**Zea mays ZEAMMB73_Zm00001d014993 – Luminal-binding protein 2**

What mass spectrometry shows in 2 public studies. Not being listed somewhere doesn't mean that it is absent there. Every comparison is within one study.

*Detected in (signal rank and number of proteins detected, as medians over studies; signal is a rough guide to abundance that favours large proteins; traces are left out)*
• embryo	#280 of 1700 (1 study)
• callus	#390 of 1400 (1 study)
• leaf	#1000 of 1700 (1 study)